**Ubiquitin-conjugating enzyme E2 G2 (Ubc7), Drosophila melanogaster**

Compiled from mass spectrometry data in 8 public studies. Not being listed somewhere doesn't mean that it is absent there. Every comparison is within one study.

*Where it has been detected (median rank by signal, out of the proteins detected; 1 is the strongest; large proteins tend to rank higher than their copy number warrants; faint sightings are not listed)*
• larva — #1200 of 5100 (2 studies, 1100 to 1200)
• prepupa — #1800 of 6900 (1 study)
• testis — #2100 of 5700 (1 study)
• head — #2500 of 5800 (2 studies, 2400 to 2700)
• S2R+ cells — #2200 of 4200 (1 study)

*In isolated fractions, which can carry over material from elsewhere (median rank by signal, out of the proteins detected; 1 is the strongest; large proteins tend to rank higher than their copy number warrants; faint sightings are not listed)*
• S2 cells, lipid droplets — #1100 of 4100 (1 study)

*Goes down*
• fat body of third instar Drosophila melanogaster larvae; POLγ exonuclease-deficient mtDNA mutator vs tamas wild-type control: 1.8-fold (n=4)
• dissected guts of adult female Drosophila melanogaster; P. entomophila infection (16 h) vs uninfected: 1.7-fold (n=5)
• Drosophila S2R+ cells; Fl(2)d knockdown vs lacZ control knockdown: 1.8-fold (n=4)